Islet proteome after beta-cell-specific Atg7 deletion in mice (1 to 145 of 291)

ATG7 is an E1-like enzyme needed to attach LC3/GABARAP proteins to membranes, and it is essential for canonical autophagy. Islets were isolated from mice lacking Atg7 in beta cells (Ins1-Cre with floxed Atg7) and from littermate controls at 7–10 weeks of age, several weeks before the knockout animals become diabetic. The whole islets were then compared by tandem mass tag proteomics. Because whole islets were analysed, the results combine beta cells with the other islet cell types.

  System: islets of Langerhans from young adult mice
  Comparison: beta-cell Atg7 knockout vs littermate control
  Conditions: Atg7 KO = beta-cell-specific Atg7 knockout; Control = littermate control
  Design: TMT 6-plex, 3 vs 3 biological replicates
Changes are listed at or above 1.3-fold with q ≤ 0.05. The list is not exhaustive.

Of 1751 proteins tested, 176 were higher and 115 lower in “Atg7 KO” than in “Control”.

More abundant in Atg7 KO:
gene	fold	q
Sqstm1	4.8-fold	5e-05
Gabarapl2	4.5-fold	8e-07
Ccpg1	3.3-fold	2e-05
Yipf4	2.9-fold	2e-05
Sec62	2.8-fold	2e-05
Prkar1a	2.7-fold	2e-05
Prkacb	2.4-fold	2e-05
Tm9sf3	2.4-fold	2e-05
Creld2	2.3-fold	0.0004
Pdia5	2.3-fold	3e-05
Selenof	2.3-fold	2e-05
Selenom	2.2-fold	0.0002
Prkaca	2.2-fold	4e-05
Atp2a3	2.2-fold	2e-05
Erp29	2.2-fold	4e-05
Manf	2.2-fold	4e-05
Calr	2.2-fold	5e-05
Pdia3	2.1-fold	2e-05
Pdxdc1	2.1-fold	2e-05
Mettl7a1	2.1-fold	3e-05
Ephx1	2.1-fold	0.0002
Pdia6	2.1-fold	5e-05
Cisd2	2-fold	2e-05
Pecr	2-fold	2e-05
Prkar1b	2-fold	7e-05
P4hb	2-fold	5e-05
Prkcsh	2-fold	2e-05
Hspa5	2-fold	2e-05
Ganab	2-fold	2e-05
B3galt6	2-fold	0.0001
Cnpy2	2-fold	8e-05
Tmem165	2-fold	0.0001
Sdf2l1	2-fold	0.0006
Sar1a	2-fold	2e-05
Pdia4	1.9-fold	2e-05
Uggt1	1.9-fold	4e-05
Hsd17b11	1.9-fold	0.0002
Cdipt	1.9-fold	0.0002
Mesd	1.9-fold	4e-05
Yipf3	1.9-fold	0.0009
Sacm1l	1.9-fold	5e-05
Dnajc3	1.9-fold	3e-05
Hsp90b1	1.9-fold	4e-05
Sar1b	1.9-fold	8e-05
Nelfcd	1.9-fold	0.004
Arl8b	1.9-fold	9e-05
Hsd17b12	1.9-fold	7e-05
Arl6ip5	1.9-fold	2e-05
Dnajb11	1.9-fold	8e-05
Cyb5r3	1.8-fold	2e-05
Prrc1	1.8-fold	0.0001
Bcap31	1.8-fold	6e-05
Fkbp2	1.8-fold	0.0003
Pgrmc1	1.8-fold	6e-05
Mydgf	1.8-fold	3e-05
Fam3c	1.8-fold	6e-05
Slc38a10	1.8-fold	3e-05
Dpm1	1.8-fold	6e-05
Sec22b	1.8-fold	4e-05
Sccpdh	1.7-fold	0.0008
Cyb5a	1.7-fold	4e-05
Eno2	1.7-fold	0.002
Hacd3	1.7-fold	3e-05
Rab18	1.7-fold	0.0001
Txndc5	1.7-fold	0.0002
Ckb	1.7-fold	0.0001
Hyou1	1.7-fold	0.0002
Pgrmc2	1.7-fold	4e-05
Reep5	1.7-fold	0.0002
Bpnt2	1.7-fold	0.0005
Dhrs7	1.7-fold	4e-05
Rcn1	1.7-fold	0.0003
Slc39a7	1.7-fold	0.0002

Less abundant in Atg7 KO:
symbol	fold	q
Erp27	2.6-fold	0.007
Pdia2	2.4-fold	0.01
Rpl22l1	2.4-fold	0.0004
Hsd17b13	2.2-fold	0.005
Dmbt1	2.1-fold	0.008
Ucn3	1.9-fold	0.0006
Slc30a8	1.8-fold	0.0006
Asns	1.7-fold	0.005
Pcsk1	1.7-fold	0.0002
Fam151a	1.7-fold	0.0003
Gatm	1.6-fold	0.003
Plg	1.6-fold	0.04
Rab37	1.6-fold	0.002
Dpp7	1.6-fold	0.0002
Ssr1	1.6-fold	0.001
Ssr3	1.6-fold	0.004
Ins1	1.6-fold	0.02
Fdps	1.5-fold	0.001
Hibadh	1.5-fold	0.001
Gm20425	1.5-fold	0.04
Spock2	1.5-fold	0.01
Iapp	1.5-fold	0.0006
Snu13	1.5-fold	0.0006
Chga	1.5-fold	0.0007
Ssr4	1.5-fold	0.001
Tmem163	1.5-fold	0.006
Slc2a2	1.5-fold	0.006
Frzb	1.5-fold	0.004
Sytl4	1.5-fold	0.002
Dhx32	1.5-fold	0.02
Atp8a1	1.5-fold	0.001
Fbl	1.5-fold	0.0006
Nolc1	1.5-fold	0.0006
Gcat	1.5-fold	0.003
Macroh2a1	1.5-fold	0.0002
Cbs	1.4-fold	0.03
H2ax	1.4-fold	0.002
Serpinb1a	1.4-fold	0.04
H1-4	1.4-fold	0.01
H1-0	1.4-fold	0.0004
Macroh2a2	1.4-fold	0.0006
H2bc26	1.4-fold	0.03
H2ac21	1.4-fold	0.002
Dcps	1.4-fold	0.001
Sec61a1	1.4-fold	0.0009
Hmgn3	1.4-fold	0.0007
Ddx21	1.4-fold	0.002
Mthfd2	1.4-fold	0.02
Ifit1	1.4-fold	0.007
Tceal3	1.4-fold	0.0002
Sec11c	1.4-fold	0.001
Uba2	1.4-fold	0.0007
Ptma	1.4-fold	0.02
Hmgn2	1.4-fold	0.004
Rpl13a	1.4-fold	0.008
Scg3	1.4-fold	0.006
Hdlbp	1.4-fold	0.004
H2az2	1.4-fold	0.003
Parp1	1.4-fold	0.003
Ehd4	1.4-fold	0.04
Snrnp70	1.4-fold	0.002
Dhx15	1.4-fold	0.001
Ewsr1	1.4-fold	0.004
Ins2	1.4-fold	0.001
Tmpo	1.4-fold	0.0003
Rpl37a	1.4-fold	0.05
Rbm3	1.4-fold	0.007
Mbnl1	1.4-fold	0.01
Smc1a	1.4-fold	0.03
Lztfl1	1.4-fold	0.01
Prpf8	1.4-fold	0.001
Rprd1b	1.4-fold	0.004

The largest increases are in sequestosome-1 (p62) and GABARAPL2, both autophagy substrates that build up when autophagy is blocked, together with the ER-phagy receptor CCPG1. Many ER chaperones and folding enzymes also rise, including BiP, calreticulin, MANF, CRELD2 and several protein disulfide isomerases, which points to ER stress. Beta-cell identity and secretory proteins such as urocortin-3, ZnT8, GLUT2, insulin-1 and IAPP are lower. Some of the decreases, such as PDIA2, ERP27 and DMBT1, are characteristic of exocrine acinar tissue and may partly reflect uneven acinar carry-over during islet isolation.